Title: rsmB (Ribosomal RNA small subunit methyltransferase B), Pseudomonas putida [Q88RR3]

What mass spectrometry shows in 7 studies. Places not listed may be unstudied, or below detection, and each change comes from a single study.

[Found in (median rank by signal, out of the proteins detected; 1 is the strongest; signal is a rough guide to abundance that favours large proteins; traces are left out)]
* cultured cells — #1200 of 2400 (6 studies, 1000 to 1700)

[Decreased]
* 48 h vs 8 h in deepwell plates — Pseudomonas putida KT2440 engineered strain 2595 — 2.5× (n=3)
* 0.2 mM NaF vs no NaF in crcB deletion — Pseudomonas putida KT2440 cells in early exponential growth — 1.5× (n=3)